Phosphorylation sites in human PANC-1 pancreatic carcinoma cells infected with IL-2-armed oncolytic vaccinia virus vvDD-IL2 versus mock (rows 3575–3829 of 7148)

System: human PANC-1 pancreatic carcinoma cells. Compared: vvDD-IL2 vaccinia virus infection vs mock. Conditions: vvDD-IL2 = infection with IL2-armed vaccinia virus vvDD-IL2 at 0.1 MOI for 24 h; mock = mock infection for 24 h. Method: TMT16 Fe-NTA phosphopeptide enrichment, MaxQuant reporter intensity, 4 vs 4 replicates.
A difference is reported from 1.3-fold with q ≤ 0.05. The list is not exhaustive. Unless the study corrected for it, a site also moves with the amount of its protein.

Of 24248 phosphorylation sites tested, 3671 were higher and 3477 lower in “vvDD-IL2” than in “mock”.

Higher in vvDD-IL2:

| Gene | Site | Accession | Protein name | Matched species | Factor | Same direction in |
| --- | --- | --- | --- | --- | --- | --- |
| PANK4 | S15 | Q9NVE7 | 4'-phosphopantetheine phosphatase | Homo sapiens | 1.7x | 4/4 |
| GANAB | S52 | Q14697 | Neutral alpha-glucosidase AB | Homo sapiens | 1.7x | 4/4 |
| GTF3C1 | S739 | Q12789 | General transcription factor 3C polypeptide 1 | Homo sapiens | 1.7x | 4/4 |
| NCOA5 | S529 | Q9HCD5 | Nuclear receptor coactivator 5 | Homo sapiens | 1.7x | 4/4 |
| RBMX | S352 | P38159 | RNA-binding motif protein, X chromosome | Homo sapiens | 1.7x | 4/4 |
| XPR1 | S666 | Q9UBH6 | Solute carrier family 53 member 1 | Homo sapiens | 1.7x | 4/4 |
| ZFC3H1 | S271 | O60293 | Zinc finger C3H1 domain-containing protein | Homo sapiens | 1.7x | 4/4 |
| HNRNPK | S36 | P61978 | Heterogeneous nuclear ribonucleoprotein K | Homo sapiens | 1.7x | 4/4 |
| MAP1B | S343 | P46821 | Microtubule-associated protein 1B | Homo sapiens | 1.7x | 4/4 |
| SNRPD2 | S2 | P62316 | Small nuclear ribonucleoprotein Sm D2 | Homo sapiens | 1.7x | 4/4 |
| SLMAP | T450 | Q14BN4 | Sarcolemmal membrane-associated protein | Homo sapiens | 1.7x | 4/4 |
| PPIG | S577 | Q13427 | Peptidyl-prolyl cis-trans isomerase G | Homo sapiens | 1.7x | 4/4 |
| HDAC2 | S4 | Q92769 | Histone deacetylase 2 | Homo sapiens | 1.7x | 4/4 |
| BOD1L1 | S538 | Q8NFC6 | Biorientation of chromosomes in cell division protein 1-like 1 | Homo sapiens | 1.7x | 4/4 |
| NPM1 | S227 | P06748 | Nucleophosmin | Homo sapiens | 1.7x | 4/4 |
| ZDHHC5 | S586 | Q9C0B5 | Palmitoyltransferase ZDHHC5 | Homo sapiens | 1.7x | 4/4 |
| ATF7 | T51 | P17544 | Cyclic AMP-dependent transcription factor ATF-7 | Homo sapiens | 1.7x | 4/4 |
| AHNAK | S4900 | Q09666 | Neuroblast differentiation-associated protein AHNAK | Homo sapiens | 1.7x | 4/4 |
| RANBP2 | S2831 | P49792 | E3 SUMO-protein ligase RanBP2 | Homo sapiens | 1.7x | 4/4 |
| RFC2 | S30 | P35250 | Replication factor C subunit 2 | Homo sapiens | 1.7x | 4/4 |
| OPG130 | S24 | P29191 | 39kDa core protein OPG130 | Vaccinia virus | 1.7x | 4/4 |
| PAK2 | S55 | Q13177 | Serine/threonine-protein kinase PAK 2 | Homo sapiens | 1.7x | 4/4 |
| TLK2 | S134 | Q86UE8 | Serine/threonine-protein kinase tousled-like 2 | Homo sapiens | 1.7x | 4/4 |
| TOP2B | S1550 | Q02880 | DNA topoisomerase 2-beta | Homo sapiens | 1.7x | 4/4 |
| AMOTL2 | S661 | Q9Y2J4 | Angiomotin-like protein 2 | Homo sapiens | 1.7x | 4/4 |
| CCDC61 | S473 | Q9Y6R9 | Centrosomal protein CCDC61 | Homo sapiens | 1.7x | 4/4 |
| PARD3 | S873 | Q8TEW0 | Partitioning defective 3 homolog | Homo sapiens | 1.7x | 4/4 |
| TCOF1 | S107 | Q13428 | Treacle protein | Homo sapiens | 1.7x | 4/4 |
| CKAP4 | S83 | Q07065 | Cytoskeleton-associated protein 4 | Homo sapiens | 1.7x | 4/4 |
| SLTM | S170 | Q9NWH9 | SAFB-like transcription modulator | Homo sapiens | 1.7x | 4/4 |
| MKI67 | T2864 | P46013 | Proliferation marker protein Ki-67 | Homo sapiens | 1.7x | 4/4 |
| PARP1 | S179 | P09874 | Poly [ADP-ribose] polymerase 1 | Homo sapiens | 1.7x | 4/4 |
| CRACD | S102 and/or S104 | Q6ZU35 | Capping protein-inhibiting regulator of actin dynamics | Homo sapiens | 1.7x | 4/4 |
| SEC22B | S177 | O75396 | Vesicle-trafficking protein SEC22b | Homo sapiens | 1.7x | 4/4 |
| SQSTM1 | S226 | Q13501 | Sequestosome-1 | Homo sapiens | 1.7x | 4/4 |
| SUCO | S1207 | Q9UBS9 | SUN domain-containing ossification factor | Homo sapiens | 1.7x | 4/4 |
| WDR75 | T693 | Q8IWA0 | WD repeat-containing protein 75 | Homo sapiens | 1.7x | 4/4 |
| WIPF2 | S71 | Q8TF74 | WAS/WASL-interacting protein family member 2 | Homo sapiens | 1.7x | 4/4 |
| TFG | S150 | Q92734 | Protein TFG | Homo sapiens | 1.7x | 4/4 |
| TRIO | S1627 | O75962 | Triple functional domain protein | Homo sapiens | 1.7x | 4/4 |
| VIM | S144 | P08670 | Vimentin | Homo sapiens | 1.7x | 4/4 |
| CRACD | S878 | Q6ZU35 | Capping protein-inhibiting regulator of actin dynamics | Homo sapiens | 1.7x | 4/4 |
| SLC25A46 | T44 and/or T45 | Q96AG3 | Mitochondrial outer membrane protein SLC25A46 | Homo sapiens | 1.7x | 4/4 |
| NUP153 | S334 | P49790 | Nuclear pore complex protein Nup153 | Homo sapiens | 1.7x | 4/4 |
| PRAG1 | S731 | Q86YV5 | Inactive tyrosine-protein kinase PRAG1 | Homo sapiens | 1.7x | 4/4 |
| ATE1 | S179 | O95260 | Arginyl-tRNA--protein transferase 1 | Homo sapiens | 1.7x | 4/4 |
| TMSB4X | S2 | P62328 | Thymosin beta-4 | Homo sapiens | 1.7x | 4/4 |
| VAPB | S158 | O95292 | Vesicle-associated membrane protein-associated protein B/C | Homo sapiens | 1.7x | 4/4 |
| THRAP3 | S220 | Q9Y2W1 | Thyroid hormone receptor-associated protein 3 | Homo sapiens | 1.7x | 4/4 |
| CEND1 | S87 | Q8N111 | Cell cycle exit and neuronal differentiation protein 1 | Homo sapiens | 1.7x | 4/4 |
| TRAF3IP1 | S146 | Q8TDR0 | TRAF3-interacting protein 1 | Homo sapiens | 1.7x | 4/4 |
| TVP23C | S113 | Q96ET8 | Golgi apparatus membrane protein TVP23 homolog | Homo sapiens | 1.7x | 4/4 |
| EPB41L1 | S510 | Q9H4G0 | Band 4.1-like protein 1 | Homo sapiens | 1.7x | 4/4 |
| ATG2A | S765 | Q2TAZ0 | Autophagy-related protein 2 homolog A | Homo sapiens | 1.7x | 4/4 |
| TNFRSF10D | S263 | Q9UBN6 | Tumor necrosis factor receptor superfamily member 10D | Homo sapiens | 1.7x | 4/4 |
| YBX3 | S369 | P16989 | Y-box-binding protein 3 | Homo sapiens | 1.7x | 4/4 |
| ZC3H11A | S759 | O75152 | Zinc finger CCCH domain-containing protein 11A | Homo sapiens | 1.7x | 4/4 |
| TRIP10 | S504 | Q15642 | Cdc42-interacting protein 4 | Homo sapiens | 1.7x | 4/4 |
| NKAP | S80 and/or S85 | Q8N5F7 | NF-kappa-B-activating protein | Homo sapiens | 1.7x | 4/4 |
| LAMTOR1 | S42 | Q6IAA8 | Ragulator complex protein LAMTOR1 | Homo sapiens | 1.7x | 4/4 |
| ITPR2 | S1160 | Q14571 | Inositol 1,4,5-trisphosphate-gated calcium channel ITPR2 | Homo sapiens | 1.7x | 4/4 |
| ZC3H13 | S473 | Q5T200 | Zinc finger CCCH domain-containing protein 13 | Homo sapiens | 1.7x | 4/4 |
| MOV10 | S966 | Q9HCE1 | Helicase MOV-10 | Homo sapiens | 1.7x | 4/4 |
| ALYREF | S239 | Q86V81 | THO complex subunit 4 | Homo sapiens | 1.7x | 4/4 |
| ZNF292 | S1159 | O60281 | Zinc finger protein 292 | Homo sapiens | 1.7x | 4/4 |
| HNRNPU | S66 | Q00839 | Heterogeneous nuclear ribonucleoprotein U | Homo sapiens | 1.7x | 4/4 |
| ACAP2 | S384 | Q15057 | Arf-GAP with coiled-coil, ANK repeat and PH domain-containing protein 2 | Homo sapiens | 1.7x | 4/4 |
| SUGP2 | T7 | Q8IX01 | SURP and G-patch domain-containing protein 2 | Homo sapiens | 1.7x | 4/4 |
| RAB11FIP1 | S300 | Q6WKZ4 | Rab11 family-interacting protein 1 | Homo sapiens | 1.7x | 4/4 |
| RANBP2 | S767 | P49792 | E3 SUMO-protein ligase RanBP2 | Homo sapiens | 1.7x | 4/4 |
| CENPF | S1722 | P49454 | Centromere protein F | Homo sapiens | 1.7x | 4/4 |
| STRN | S222 | O43815 | Striatin | Homo sapiens | 1.7x | 4/4 |
| CAMK1 | S363 | Q14012 | Calcium/calmodulin-dependent protein kinase type 1 | Homo sapiens | 1.7x | 4/4 |
| PNN | S68 | Q9H307 | Pinin | Homo sapiens | 1.7x | 4/4 |
| RBM14 | S620 | Q96PK6 | RNA-binding protein 14 | Homo sapiens | 1.7x | 4/4 |
| CNP | S9 | P09543 | 2',3'-cyclic-nucleotide 3'-phosphodiesterase | Homo sapiens | 1.7x | 4/4 |
| SAFB | S288 | Q15424 | Scaffold attachment factor B1 | Homo sapiens | 1.7x | 4/4 |
| RRBP1 | S1347 | Q9P2E9 | Ribosome-binding protein 1 | Homo sapiens | 1.7x | 4/4 |
| OPG110 | T180 | P07242 | Late transcription elongation factor OPG110 | Vaccinia virus | 1.7x | 4/4 |
| LARP7 | S298 | Q4G0J3 | La-related protein 7 | Homo sapiens | 1.7x | 4/4 |
| DBN1 | S601 | Q16643 | Drebrin | Homo sapiens | 1.7x | 4/4 |
| OPG136 | S887 | P16715 | Major core protein OPG136 precursor | Vaccinia virus | 1.7x | 4/4 |
| ROBO1 | S1492 | Q9Y6N7 | Roundabout homolog 1 | Homo sapiens | 1.7x | 4/4 |
| STRN3 | S335 | Q13033 | Striatin-3 | Homo sapiens | 1.7x | 4/4 |
| SP3 | S566 | Q02447 | Transcription factor Sp3 | Homo sapiens | 1.7x | 4/4 |
| ZNF280C | S76 | Q8ND82 | Zinc finger protein 280C | Homo sapiens | 1.7x | 4/4 |
| RRP9 | S32 | O43818 | U3 small nucleolar RNA-interacting protein 2 | Homo sapiens | 1.7x | 4/4 |
| ZNF638 | S508 | Q14966 | Zinc finger protein 638 | Homo sapiens | 1.7x | 4/4 |
| IFNGR1 | T295 | P15260 | Interferon gamma receptor 1 | Homo sapiens | 1.7x | 4/4 |
| RRP8 | S230 | O43159 | Ribosomal RNA-processing protein 8 | Homo sapiens | 1.7x | 4/4 |
| EPN2 | S420 | O95208 | Epsin-2 | Homo sapiens | 1.7x | 4/4 |
| VACWR085 | T289 | P68716 | Assembly protein G7 | Vaccinia virus | 1.7x | 4/4 |
| YBX1 | S209 | P67809 | Y-box-binding protein 1 | Homo sapiens | 1.7x | 4/4 |
| GOLGA4 | S78 | Q13439 | Golgin subfamily A member 4 | Homo sapiens | 1.7x | 4/4 |
| PARD3 | S174 | Q8TEW0 | Partitioning defective 3 homolog | Homo sapiens | 1.7x | 4/4 |
| CASP8AP2 | S1327 | Q9UKL3 | CASP8-associated protein 2 | Homo sapiens | 1.7x | 4/4 |
| PPP1R7 | S12 | Q15435 | Protein phosphatase 1 regulatory subunit 7 | Homo sapiens | 1.7x | 4/4 |
| TAOK1 | S421 | Q7L7X3 | Serine/threonine-protein kinase TAO1 | Homo sapiens | 1.7x | 4/4 |
| DBN1 | S272 | Q16643 | Drebrin | Homo sapiens | 1.7x | 4/4 |
| EXO1 | S815 and/or T824 | Q9UQ84 | Exonuclease 1 | Homo sapiens | 1.7x | 4/4 |
| SNIP1 | S202 | Q8TAD8 | Smad nuclear-interacting protein 1 | Homo sapiens | 1.7x | 4/4 |
| EIF3A | S895 | Q14152 | Eukaryotic translation initiation factor 3 subunit A | Homo sapiens | 1.7x | 4/4 |
| SNX9 | S268 | Q9Y5X1 | Sorting nexin-9 | Homo sapiens | 1.7x | 4/4 |
| RRBP1 | S1276 | Q9P2E9 | Ribosome-binding protein 1 | Homo sapiens | 1.7x | 4/4 |
| HNRNPA2B1 | S236 | P22626 | Heterogeneous nuclear ribonucleoproteins A2/B1 | Homo sapiens | 1.7x | 4/4 |
| LRCH4 | S520 | O75427 | Leucine-rich repeat and calponin homology domain-containing protein 4 | Homo sapiens | 1.7x | 4/4 |
| SRCAP | S2725 | Q6ZRS2 | Helicase SRCAP | Homo sapiens | 1.7x | 4/4 |
| BIRC6 | T545 | Q9NR09 | Dual E2 ubiquitin-conjugating enzyme/E3 ubiquitin-protein ligase BIRC6 | Homo sapiens | 1.7x | 4/4 |
| SNIP1 | S128 | Q8TAD8 | Smad nuclear-interacting protein 1 | Homo sapiens | 1.7x | 4/4 |
| KTN1 | S1310 | Q86UP2 | Kinectin | Homo sapiens | 1.6x | 4/4 |
| KLC2 | S403 | Q9H0B6 | Kinesin light chain 2 | Homo sapiens | 1.6x | 4/4 |
| USP42 | S1263 | Q9H9J4 | Ubiquitin carboxyl-terminal hydrolase 42 | Homo sapiens | 1.6x | 4/4 |
| SQSTM1 | S288 | Q13501 | Sequestosome-1 | Homo sapiens | 1.6x | 4/4 |
| RPS3A | S263 | P61247 | Small ribosomal subunit protein eS1 | Homo sapiens | 1.6x | 4/4 |
| TMEM131 | S1375 | Q92545 | Transmembrane protein 131 | Homo sapiens | 1.6x | 4/4 |
| RBBP6 | S1422 | Q7Z6E9 | E3 ubiquitin-protein ligase RBBP6 | Homo sapiens | 1.6x | 4/4 |
| TNRC18 | S2771 | O15417 | Trinucleotide repeat-containing gene 18 protein | Homo sapiens | 1.6x | 4/4 |
| SYTL2 | S301 | Q9HCH5 | Synaptotagmin-like protein 2 | Homo sapiens | 1.6x | 4/4 |
| POLR2B | S75 | P30876 | DNA-directed RNA polymerase | Homo sapiens | 1.6x | 4/4 |
| NBN | S411 | O60934 | Nibrin | Homo sapiens | 1.6x | 4/4 |
| BRD7 | S279 | Q9NPI1 | Bromodomain-containing protein 7 | Homo sapiens | 1.6x | 4/4 |
| GNG5 | S6 | P63218 | Guanine nucleotide-binding protein G(I)/G(S)/G(O) subunit gamma-5 | Homo sapiens | 1.6x | 4/4 |
| KAT5 | S199 | Q92993 | Histone acetyltransferase KAT5 | Homo sapiens | 1.6x | 4/4 |
| SRSF7 | S227 | Q16629 | Serine/arginine-rich splicing factor 7 | Homo sapiens | 1.6x | 4/4 |
| AHNAK | S3412 | Q09666 | Neuroblast differentiation-associated protein AHNAK | Homo sapiens | 1.6x | 4/4 |
| CHD8 | S506 | Q9HCK8 | Chromodomain-helicase-DNA-binding protein 8 | Homo sapiens | 1.6x | 4/4 |
| SMC1A | S358 | Q14683 | Structural maintenance of chromosomes protein 1A | Homo sapiens | 1.6x | 4/4 |
| KLC2 | S611 | Q9H0B6 | Kinesin light chain 2 | Homo sapiens | 1.6x | 4/4 |

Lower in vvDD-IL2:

| Gene | Residue | Accession | Protein name | Factor | Same direction in |
| --- | --- | --- | --- | --- | --- |
| VIM | T48 | P08670 | Vimentin | 1.5x | 4/4 |
| AP3D1 | S686 | O14617 | AP-3 complex subunit delta-1 | 1.5x | 4/4 |
| ERBIN | S1165 | Q96RT1 | Erbin | 1.5x | 4/4 |
| ERBIN | S598 | Q96RT1 | Erbin | 1.5x | 4/4 |
| NCAPD2 | S585 | Q15021 | Condensin complex subunit 1 | 1.5x | 4/4 |
| SHCBP1 | S47 | Q8NEM2 | SHC SH2 domain-binding protein 1 | 1.5x | 4/4 |
| MAPK7 | T733 | Q13164 | Mitogen-activated protein kinase 7 | 1.5x | 4/4 |
| PHF20 | S488 | Q9BVI0 | PHD finger protein 20 | 1.5x | 4/4 |
| F2RL1 | S376 | P55085 | Proteinase-activated receptor 2 | 1.5x | 4/4 |
| GCOM1 | S667 | H8Y6P7 | Myocardial zonula adherens protein | 1.5x | 4/4 |
| CD44 | T720 | P16070 | CD44 antigen | 1.5x | 4/4 |
| EPS8 | T317 | Q12929 | Epidermal growth factor receptor kinase substrate 8 | 1.5x | 4/4 |
| KANK1 | S325 | Q14678 | KN motif and ankyrin repeat domain-containing protein 1 | 1.5x | 4/4 |
| CHD4 | S1648 | Q14839 | Chromodomain-helicase-DNA-binding protein 4 | 1.5x | 4/4 |
| ARHGEF16 | S174 | Q5VV41 | Rho guanine nucleotide exchange factor 16 | 1.5x | 4/4 |
| IMMT | S390 | Q16891 | MICOS complex subunit MIC60 | 1.5x | 4/4 |
| PMF1-BGLAP | S196 | U3KQ54 | HCG2044777 | 1.5x | 4/4 |
| OSER1 | S82 | Q9NX31 | Oxidative stress-responsive serine-rich protein 1 | 1.5x | 4/4 |
| ANKRD26 | S11 | Q9UPS8 | Ankyrin repeat domain-containing protein 26 | 1.5x | 4/4 |
| NCOA6 | S1343 | Q14686 | Nuclear receptor coactivator 6 | 1.5x | 4/4 |
| MTFR2 | S328 | Q6P444 | Mitochondrial fission regulator 2 | 1.5x | 4/4 |
| NOP53 | S29 | Q9NZM5 | Ribosome biogenesis protein NOP53 | 1.5x | 4/4 |
| FLNA | S1084 | P21333 | Filamin-A | 1.5x | 4/4 |
| WASHC2A | S529 | Q641Q2 | WASH complex subunit 2A | 1.5x | 4/4 |
| MDH1 | S241 | P40925 | Malate dehydrogenase, cytoplasmic | 1.5x | 4/4 |
| MAST2 | S900 | Q6P0Q8 | Microtubule-associated serine/threonine-protein kinase 2 | 1.5x | 4/4 |
| ITPKA | S180 | P23677 | Inositol-trisphosphate 3-kinase A | 1.5x | 4/4 |
| RAD18 | S158 | Q9NS91 | E3 ubiquitin-protein ligase RAD18 | 1.5x | 4/4 |
| MKI67 | T1801 | P46013 | Proliferation marker protein Ki-67 | 1.5x | 4/4 |
| SF3B1 | T434 and/or T436 | O75533 | Splicing factor 3B subunit 1 | 1.5x | 4/4 |
| SSH3 | S37 | Q8TE77 | Protein phosphatase Slingshot homolog 3 | 1.5x | 4/4 |
| KLF3 | S250 | P57682 | Krueppel-like factor 3 | 1.5x | 4/4 |
| ALMS1 | S464 | Q8TCU4 | Alstrom syndrome protein 1 | 1.5x | 4/4 |
| KAT7 | S57 | O95251 | Histone acetyltransferase KAT7 | 1.5x | 4/4 |
| MKI67 | S2299 | P46013 | Proliferation marker protein Ki-67 | 1.5x | 4/4 |
| USP24 | T1289 | Q9UPU5 | Ubiquitin carboxyl-terminal hydrolase 24 | 1.5x | 4/4 |
| SCRIB | S1295 | A0A0G2JPP5 | Protein scribble homolog | 1.5x | 4/4 |
| FLNC | S2233 | Q14315 | Filamin-C | 1.5x | 4/4 |
| SOS1 | S1166 | Q07889 | Son of sevenless homolog 1 | 1.5x | 4/4 |
| MKI67 | S1983 | P46013 | Proliferation marker protein Ki-67 | 1.5x | 4/4 |
| SF3B1 | T211 | O75533 | Splicing factor 3B subunit 1 | 1.5x | 4/4 |
| TLN1 | S2040 | Q9Y490 | Talin-1 | 1.5x | 4/4 |
| MKI67 | T2259 | P46013 | Proliferation marker protein Ki-67 | 1.5x | 4/4 |
| YTHDF2 | S22 | Q9Y5A9 | YTH domain-containing family protein 2 | 1.5x | 4/4 |
| MAP3K3 | S340 | Q99759 | Mitogen-activated protein kinase kinase kinase 3 | 1.5x | 4/4 |
| DDX21 | S71 | Q9NR30 | Nucleolar RNA helicase 2 | 1.5x | 4/4 |
| CDCA3 | S199 | Q99618 | Cell division cycle-associated protein 3 | 1.5x | 4/4 |
| ARHGAP35 | S1236 | Q9NRY4 | Rho GTPase-activating protein 35 | 1.5x | 4/4 |
| PPFIA3 | S683 | O75145 | Liprin-alpha-3 | 1.5x | 4/4 |
| SCRIB | S1309 | A0A0G2JPP5 | Protein scribble homolog | 1.5x | 4/4 |
| EIF4B | S283 | P23588 | Eukaryotic translation initiation factor 4B | 1.5x | 4/4 |
| TBC1D13 | S184 | Q9NVG8 | TBC1 domain family member 13 | 1.5x | 4/4 |
| NAA80 | S217 | Q93015 | N-alpha-acetyltransferase 80 | 1.5x | 4/4 |
| MLLT4 | S1519 | J3KN01 | Afadin | 1.5x | 4/4 |
| PPM1H | S124 | Q9ULR3 | Protein phosphatase 1H | 1.5x | 4/4 |
| ASXL2 | S562 | Q76L83 | Putative Polycomb group protein ASXL2 | 1.5x | 4/4 |
| MKI67 | T1557 | P46013 | Proliferation marker protein Ki-67 | 1.5x | 4/4 |
| CRAMP1 | S779 | Q96RY5 | Protein cramped-like | 1.5x | 4/4 |
| FBXO28 | S344 | Q9NVF7 | F-box only protein 28 | 1.5x | 4/4 |
| CENPF | T154 | P49454 | Centromere protein F | 1.5x | 4/4 |
| MKI67 | S128 | P46013 | Proliferation marker protein Ki-67 | 1.5x | 4/4 |
| TOPORS | T173 | Q9NS56 | E3 ubiquitin-protein ligase Topors | 1.5x | 4/4 |
| SYNM | S1435 | O15061 | Synemin | 1.5x | 4/4 |
| ATN1 | T653 | P54259 | Atrophin-1 | 1.5x | 4/4 |
| CCDC88A | S1561 | Q3V6T2 | Girdin | 1.5x | 4/4 |
| GAB2 | S368 | Q9UQC2 | GRB2-associated-binding protein 2 | 1.5x | 4/4 |
| SON | S1782 | P18583 | Protein SON | 1.5x | 4/4 |
| SRRM1 | S478 | Q8IYB3 | Serine/arginine repetitive matrix protein 1 | 1.5x | 4/4 |
| SLK | S348 | Q9H2G2 | STE20-like serine/threonine-protein kinase | 1.5x | 4/4 |
| SLC4A7 | S1188 | Q9Y6M7 | Sodium bicarbonate cotransporter 3 | 1.5x | 4/4 |
| SCRIB | S1306 | A0A0G2JPP5 | Protein scribble homolog | 1.5x | 4/4 |
| CCT5 | S26 | P48643 | T-complex protein 1 subunit epsilon | 1.5x | 4/4 |
| DOT1L | S775 | Q8TEK3 | Histone-lysine N-methyltransferase, H3 lysine-79 specific | 1.5x | 4/4 |
| BCL3 | S41 | P20749 | B-cell lymphoma 3 protein | 1.5x | 4/4 |
| MCM4 | S32 | P33991 | DNA replication licensing factor MCM4 | 1.5x | 4/4 |
| PARD3 | S852 | Q8TEW0 | Partitioning defective 3 homolog | 1.5x | 4/4 |
| SIPA1L1 | S1632 | O43166 | Signal-induced proliferation-associated 1-like protein 1 | 1.5x | 4/4 |
| MELK | T446 | Q14680 | Maternal embryonic leucine zipper kinase | 1.5x | 4/4 |
| ZNF488 | S27 | Q96MN9 | Zinc finger protein 488 | 1.5x | 4/4 |
| TRIP12 | S109 | Q14669 | E3 ubiquitin-protein ligase TRIP12 | 1.5x | 4/4 |
| ZKSCAN5 | S335 | Q9Y2L8 | Zinc finger protein with KRAB and SCAN domains 5 | 1.5x | 4/4 |
| ZC3H13 | S64 | Q5T200 | Zinc finger CCCH domain-containing protein 13 | 1.5x | 4/4 |
| CHAMP1 | S297 | Q96JM3 | Chromosome alignment-maintaining phosphoprotein 1 | 1.5x | 4/4 |
| ENSA | S67 | O43768 | Alpha-endosulfine | 1.5x | 4/4 |
| LIN54 | T280 | Q6MZP7 | Protein lin-54 homolog | 1.5x | 4/4 |
| PSMD1 | T830 | Q99460 | 26S proteasome non-ATPase regulatory subunit 1 | 1.5x | 4/4 |
| MKI67 | T1193 | P46013 | Proliferation marker protein Ki-67 | 1.5x | 4/4 |
| UGDH | T91 | O60701 | UDP-glucose 6-dehydrogenase | 1.5x | 4/4 |
| CCDC82 | T227 | Q8N4S0 | Coiled-coil domain-containing protein 82 | 1.5x | 4/4 |
| MICAL3 | S1704 | Q7RTP6 | [F-actin]-monooxygenase MICAL3 | 1.5x | 4/4 |
| DST | S3968 | Q03001 | Dystonin | 1.5x | 4/4 |
| UBR4 | S2722 | Q5T4S7 | E3 ubiquitin-protein ligase UBR4 | 1.5x | 4/4 |
| DISP1 | S1380 | Q96F81 | Protein dispatched homolog 1 | 1.5x | 4/4 |
| PRKAA1 | T183 | Q13131 | 5'-AMP-activated protein kinase catalytic subunit alpha-1 | 1.5x | 4/4 |
| LPIN1 | S252 | Q14693 | Phosphatidate phosphatase LPIN1 | 1.5x | 4/4 |
| SHCBP1 | Y48 | Q8NEM2 | SHC SH2 domain-binding protein 1 | 1.5x | 4/4 |
| PLEKHG2 | T53 | Q9H7P9 | Pleckstrin homology domain-containing family G member 2 | 1.5x | 3/3 |
| JCAD | S1281 | Q9P266 | Junctional cadherin 5-associated protein | 1.5x | 4/4 |
| NSUN5 | T325 | Q96P11 | 28S rRNA (cytosine-C(5))-methyltransferase | 1.5x | 4/4 |
| SUN2 | T107 | Q9UH99 | SUN domain-containing protein 2 | 1.5x | 4/4 |
| DLG4 | S295 | P78352 | Disks large homolog 4 | 1.5x | 4/4 |
| TP53BP1 | S862 | Q12888 | TP53-binding protein 1 | 1.5x | 4/4 |
| ITPR3 | S916 | Q14573 | Inositol 1,4,5-trisphosphate-gated calcium channel ITPR3 | 1.5x | 4/4 |
| ARID4A | S159 and/or S160 | P29374 | AT-rich interactive domain-containing protein 4A | 1.5x | 4/4 |
| POLA2 | T127 | Q14181 | DNA polymerase alpha subunit B | 1.5x | 4/4 |
| MAP1S | S657 | Q66K74 | Microtubule-associated protein 1S | 1.5x | 4/4 |
| CD2AP | T565 | Q9Y5K6 | CD2-associated protein | 1.5x | 4/4 |
| RBL1 | S1009 | P28749 | Retinoblastoma-like protein 1 | 1.5x | 4/4 |
| BAZ2A | S1783 | Q9UIF9 | Bromodomain adjacent to zinc finger domain protein 2A | 1.5x | 4/4 |
| SUPT16H | S982 | Q9Y5B9 | FACT complex subunit SPT16 | 1.5x | 4/4 |
| CAVIN2 | S287 | O95810 | Caveolae-associated protein 2 | 1.5x | 4/4 |
| CETN2 | S13 | P41208 | Centrin-2 | 1.5x | 4/4 |
| SIPA1L2 | S1652 | Q9P2F8 | Signal-induced proliferation-associated 1-like protein 2 | 1.5x | 4/4 |
| MAST2 | S74 | Q6P0Q8 | Microtubule-associated serine/threonine-protein kinase 2 | 1.5x | 4/4 |
| MKI67 | T1476 | P46013 | Proliferation marker protein Ki-67 | 1.5x | 4/4 |
| PKMYT1 | S120 | Q99640 | Membrane-associated tyrosine- and threonine-specific cdc2-inhibitory kinase | 1.5x | 4/4 |
| R3HDM1 | S111 | Q15032 | R3H domain-containing protein 1 | 1.5x | 4/4 |
| SPATS2L | T498 | Q9NUQ6 | SPATS2-like protein | 1.5x | 4/4 |
| KNTC1 | T1035 | P50748 | Kinetochore-associated protein 1 | 1.5x | 4/4 |
| INADL | S836 | A0A2R8Y549 | InaD-like protein | 1.5x | 4/4 |
| BASP1 | T31 | P80723 | Brain acid soluble protein 1 | 1.5x | 4/4 |
| RBBP8 | S347 | Q99708 | DNA endonuclease RBBP8 | 1.5x | 4/4 |
| ZSWIM8 | S593 | A7E2V4 | Zinc finger SWIM domain-containing protein 8 | 1.5x | 4/4 |
| CLCC1 | T482 | Q96S66 | Chloride channel CLIC-like protein 1 | 1.5x | 4/4 |
| CCDC9 | S208 | Q9Y3X0 | Coiled-coil domain-containing protein 9 | 1.5x | 4/4 |
| CLIP2 | S207 | Q9UDT6 | CAP-Gly domain-containing linker protein 2 | 1.5x | 4/4 |
| PHF8 | S804 | Q9UPP1 | Histone lysine demethylase PHF8 | 1.5x | 4/4 |